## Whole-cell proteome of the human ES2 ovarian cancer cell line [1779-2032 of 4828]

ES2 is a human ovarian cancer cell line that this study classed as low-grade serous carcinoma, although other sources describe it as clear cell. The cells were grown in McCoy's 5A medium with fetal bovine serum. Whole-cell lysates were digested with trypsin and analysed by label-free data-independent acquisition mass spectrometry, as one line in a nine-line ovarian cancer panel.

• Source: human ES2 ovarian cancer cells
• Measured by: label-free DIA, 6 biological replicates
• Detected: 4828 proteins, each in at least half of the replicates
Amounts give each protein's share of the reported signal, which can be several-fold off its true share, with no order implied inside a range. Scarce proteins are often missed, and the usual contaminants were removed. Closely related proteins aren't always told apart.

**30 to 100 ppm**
gene,protein
AAAS,Aladin
AACS,Acetoacetyl-CoA synthetase
ABI1,Abl interactor 1
ACOT1,Acyl-coenzyme A thioesterase 1
ACOT9,"Acyl-coenzyme A thioesterase 9, mitochondrial"
ADD1,Alpha-adducin
ADI1,Acireductone dioxygenase
ADPRS,ADP-ribosylhydrolase ARH3
AGO2,Protein argonaute-2
AGRN,Agrin
AK4,"Adenylate kinase 4, mitochondrial"
AK5,Adenylate kinase isoenzyme 5
AKR1B10,Aldo-keto reductase family 1 member B10
ALDH16A1,Aldehyde dehydrogenase family 16 member A1
ALDH1B1,"Aldehyde dehydrogenase X, mitochondrial"
AMOTL2,Angiomotin-like protein 2
APEH,Acylamino-acid-releasing enzyme
APPL1,DCC-interacting protein 13-alpha
ARHGAP17,Rho GTPase-activating protein 17
ARIH1,E3 ubiquitin-protein ligase ARIH1
ASNS,Asparagine synthetase [glutamine-hydrolyzing]
ATP6V0D1,V-type proton ATPase subunit d 1
ATP6V1B1/ATP6V1B2,"V-type proton ATPase subunit B, kidney isoform"
AXL,Tyrosine-protein kinase receptor UFO
BAX,Apoptosis regulator BAX
BCAR3,Breast cancer anti-estrogen resistance protein 3
BCAT2,"Branched-chain-amino-acid aminotransferase, mitochondrial"
CAB39,Calcium-binding protein 39
CASP8,Caspase-8
CCND1,G1/S-specific cyclin-D1
CDC42EP1,Cdc42 effector protein 1
CDK7,Cyclin-dependent kinase 7
CHCHD3,MICOS complex subunit MIC19
CHMP3,Charged multivesicular body protein 3
CMAS,N-acylneuraminate cytidylyltransferase
CMSS1,Protein CMSS1
CNN2,Calponin-2
COA4,"Cytochrome c oxidase assembly factor 4 homolog, mitochondrial"
COPE,Coatomer subunit epsilon
COPS8,COP9 signalosome complex subunit 8
CSTF3,Cleavage stimulation factor subunit 3
CUL3,Cullin-3
CYB5B,Cytochrome b5 type B
CZIB,CXXC motif containing zinc binding protein
DCLK2,Serine/threonine-protein kinase DCLK2
DCTN1,Dynactin subunit 1
DCUN1D5,DCN1-like protein 5
DDX24,ATP-dependent RNA helicase DDX24
DHCR24,Delta(24)-sterol reductase
DHX16,Pre-mRNA-splicing factor ATP-dependent RNA helicase DHX16
DIS3,Exosome complex exonuclease RRP44
DLD,"Dihydrolipoyl dehydrogenase, mitochondrial"
DNAJB6,DnaJ homolog subfamily B member 6
DNAJC19,Mitochondrial import inner membrane translocase subunit TIM14
DNAJC3,DnaJ homolog subfamily C member 3
DNTTIP2,Deoxynucleotidyltransferase terminal-interacting protein 2
DOCK4,Dedicator of cytokinesis protein 4
DST,Dystonin
DUSP3,Dual specificity protein phosphatase 3
EDC4,Enhancer of mRNA-decapping protein 4
EHD2,EH domain-containing protein 2
EIF2AK2,"Interferon-induced, double-stranded RNA-activated protein kinase"
EIF2B5,Translation initiation factor eIF2B subunit epsilon
ELOC,Elongin-C
ELP3,Elongator complex protein 3
EMC2,ER membrane protein complex subunit 2
ENAH,Protein enabled homolog
ENG,Endoglin
ERGIC1,Endoplasmic reticulum-Golgi intermediate compartment protein 1
ERI1,3'-5' exoribonuclease 1
FADS1,Acyl-CoA (8-3)-desaturase
FAM114A1,Protein NOXP20
FHL1,Four and a half LIM domains protein 1
GABPA,GA-binding protein alpha chain
GEMIN5,Gem-associated protein 5
GFUS,GDP-L-fucose synthase
GGCT,Gamma-glutamylcyclotransferase
GLTP,Glycolipid transfer protein
GNA11,Guanine nucleotide-binding protein subunit alpha-11
GNL1,Guanine nucleotide-binding protein-like 1
GNPNAT1,Glucosamine 6-phosphate N-acetyltransferase
GOLGB1,Golgin subfamily B member 1
GPHN,Gephyrin
GSTK1,Glutathione S-transferase kappa 1
GTF2B,Transcription initiation factor IIB
GTF2F2,General transcription factor IIF subunit 2
HACD2,Very-long-chain (3R)-3-hydroxyacyl-CoA dehydratase 2
HCK,Tyrosine-protein kinase HCK
HIBADH,"3-hydroxyisobutyrate dehydrogenase, mitochondrial"
HTATIP2,Protein HTATIP2
IMPDH1,Inosine-5'-monophosphate dehydrogenase 1
IQGAP2,Ras GTPase-activating-like protein IQGAP2
ISOC1,Isochorismatase domain-containing protein 1
ITGA2,Integrin alpha-2
JPT1,Jupiter microtubule associated homolog 1
KIFBP,KIF-binding protein
KLC2,Kinesin light chain 2
KPNA1,Importin subunit alpha-5
KPNA4,Importin subunit alpha-3
LACTB2,Endoribonuclease LACTB2
LAMB1,Laminin subunit beta-1
LAMC1,Laminin subunit gamma-1
LARP4B,La-related protein 4B
LCMT1,Leucine carboxyl methyltransferase 1
LIMS1,LIM and senescent cell antigen-like-containing domain protein 1
LPXN,Leupaxin
MACF1,"Microtubule-actin cross-linking factor 1, isoforms 1/2/3/4/5"
MAGED2,Melanoma-associated antigen D2
MAN2A1,Alpha-mannosidase 2
MCRIP1,Mapk-regulated corepressor-interacting protein 1
MIEN1,Migration and invasion enhancer 1
MMS19,MMS19 nucleotide excision repair protein homolog
MMUT,"Methylmalonyl-CoA mutase, mitochondrial"
MOB4,MOB-like protein phocein
MORF4L2,Mortality factor 4-like protein 2
MOV10,Helicase MOV-10
MPST,3-mercaptopyruvate sulfurtransferase
MRM3,"rRNA methyltransferase 3, mitochondrial"
MRPL1,Large ribosomal subunit protein uL1m
MRPL10,Large ribosomal subunit protein uL10m
MRPL22,Large ribosomal subunit protein uL22m
MRPL23,Large ribosomal subunit protein uL23m
MRPL3,Large ribosomal subunit protein uL3m
MRPL37,Large ribosomal subunit protein mL37
MRPL43,Large ribosomal subunit protein mL43
MRPL49,Large ribosomal subunit protein mL49
MRPS14,Small ribosomal subunit protein uS14m
MRPS18A,Large ribosomal subunit protein mL66
MRPS28,Small ribosomal subunit protein bS1m
NAA25,"N-alpha-acetyltransferase 25, NatB auxiliary subunit"
NBN,Nibrin
NCAPG,Condensin complex subunit 3
NCLN,BOS complex subunit NCLN
NDC80,Kinetochore protein NDC80 homolog
NDUFB3,NADH dehydrogenase [ubiquinone] 1 beta subcomplex subunit 3
NEMF,Ribosome quality control complex subunit NEMF
NIF3L1,NIF3-like protein 1
NMD3,60S ribosomal export protein NMD3
NNT,"NAD(P) transhydrogenase, mitochondrial"
NOL11,Nucleolar protein 11
NOL6,Nucleolar protein 6
NOL7,U3 small nucleolar RNA-associated protein NOL7
NOMO1,BOS complex subunit NOMO1
NUDCD2,NudC domain-containing protein 2
NUDT2,Bis(5'-nucleosyl)-tetraphosphatase [asymmetrical]
NUP160,Nuclear pore complex protein Nup160
NUTF2,Nuclear transport factor 2
NXN,Nucleoredoxin
OGDH,2-oxoglutarate dehydrogenase complex component E1
OGFOD1,Prolyl 3-hydroxylase OGFOD1
OSGEP,tRNA N6-adenosine threonylcarbamoyltransferase
OSTC,Oligosaccharyltransferase complex subunit OSTC
PAAF1,Proteasomal ATPase-associated factor 1
PAIP1,Polyadenylate-binding protein-interacting protein 1
PARVA,Alpha-parvin
PDCL,Phosducin-like protein
PDLIM4,PDZ and LIM domain protein 4
PDPR,"Pyruvate dehydrogenase phosphatase regulatory subunit, mitochondrial"
PDXK,Pyridoxal kinase
PDXP,Chronophin
PEX14,Peroxisomal membrane protein PEX14
PGRMC2,Membrane-associated progesterone receptor component 2
PICALM,Phosphatidylinositol-binding clathrin assembly protein
PITPNB,Phosphatidylinositol transfer protein beta isoform
PITRM1,"Presequence protease, mitochondrial"
PKN2,Serine/threonine-protein kinase N2
PLAU,Urokinase-type plasminogen activator
PLBD2,Putative phospholipase B-like 2
PLOD1,"Procollagen-lysine,2-oxoglutarate 5-dioxygenase 1"
PNO1,RNA-binding protein PNO1
POLD1,DNA polymerase delta catalytic subunit
POLR1B,DNA-directed RNA polymerase I subunit RPA2
POLR2H,"DNA-directed RNA polymerases I, II, and III subunit RPABC3"
POLR2J,DNA-directed RNA polymerase II subunit RPB11-a
PPP1R7,Protein phosphatase 1 regulatory subunit 7
PPP6C,Serine/threonine-protein phosphatase 6 catalytic subunit
PTER,N-acetyltaurine hydrolase
PTMS,Parathymosin
QDPR,Dihydropteridine reductase
RAB12,Ras-related protein Rab-12
RAB32,Ras-related protein Rab-32
RAB4A,Ras-related protein Rab-4A
RAB9A,Ras-related protein Rab-9A
RAD50,DNA repair protein RAD50
RANBP2,E3 SUMO-protein ligase RanBP2
RAPH1,Ras-associated and pleckstrin homology domains-containing protein 1
RBM10,RNA-binding protein 10
RBM12B,RNA-binding protein 12B
RBM25,RNA-binding protein 25
RBM34,RNA-binding protein 34
RBM4,RNA-binding protein 4
RER1,Protein RER1
RIPOR1,Rho family-interacting cell polarization regulator 1
RNPS1,RNA-binding protein with serine-rich domain 1
RP2,Protein XRP2
RPF2,Ribosome production factor 2 homolog
SDC1,Syndecan-1
SDC2,Syndecan-2
SEPTIN8,Septin-8
SF3A2,Splicing factor 3A subunit 2
SKIC3,Superkiller complex protein 3
SLC44A1,Choline transporter-like protein 1
SLC7A1,High affinity cationic amino acid transporter 1
SLFN5,Schlafen family member 5
SLX9,Ribosome biogenesis protein SLX9 homolog
SMARCD1,SWI/SNF-related matrix-associated actin-dependent regulator of chromatin subfamily D member 1
SMU1,WD40 repeat-containing protein SMU1
SNAP23,Synaptosomal-associated protein 23
SNF8,Vacuolar-sorting protein SNF8
SNRPGP15/SNRPG,Putative small nuclear ribonucleoprotein G-like protein 15
SNX5,Sorting nexin-5
SPC24,Kinetochore protein Spc24
SPTAN1,"Spectrin alpha chain, non-erythrocytic 1"
SRP19,Signal recognition particle 19 kDa protein
SRP54,Signal recognition particle subunit SRP54
STEAP3,Metalloreductase STEAP3
STRBP,Spermatid perinuclear RNA-binding protein
STXBP3,Syntaxin-binding protein 3
SUMO1,Small ubiquitin-related modifier 1
TACC3,Transforming acidic coiled-coil-containing protein 3
TAGLN3,Transgelin-3
TBCB,Tubulin-folding cofactor B
TBCC,Tubulin-specific chaperone C
TFB2M,"Dimethyladenosine transferase 2, mitochondrial"
THOC2,THO complex subunit 2
TIMP3,Metalloproteinase inhibitor 3
TIPRL,TIP41-like protein
TLE1,Transducin-like enhancer protein 1
TMED9,Transmembrane emp24 domain-containing protein 9
TMEM70,"Transmembrane protein 70, mitochondrial"
TRAM1,Translocating chain-associated membrane protein 1
TRIR,Telomerase RNA component interacting RNase
TUBGCP3,Gamma-tubulin complex component 3
U2SURP,U2 snRNP-associated SURP motif-containing protein
UBA3,NEDD8-activating enzyme E1 catalytic subunit
UBA5,Ubiquitin-like modifier-activating enzyme 5
UBE2S,Ubiquitin-conjugating enzyme E2 S
UNC119B,Protein unc-119 homolog B
UQCRB,Cytochrome b-c1 complex subunit 7
URGCP,Up-regulator of cell proliferation
USP8,Ubiquitin carboxyl-terminal hydrolase 8
VAMP7,Vesicle-associated membrane protein 7
VAPB,Vesicle-associated membrane protein-associated protein B/C
VPS4A,Vacuolar protein sorting-associated protein 4A
WBP11,WW domain-binding protein 11
WDHD1,WD repeat and HMG-box DNA-binding protein 1
WDR74,WD repeat-containing protein 74
XPNPEP3,Xaa-Pro aminopeptidase 3
XPO5,Exportin-5
XRCC1,DNA repair protein XRCC1
YES1,Tyrosine-protein kinase Yes
YIF1A,Protein YIF1A
ZFR,Zinc finger RNA-binding protein
ZRANB2,Zinc finger Ran-binding domain-containing protein 2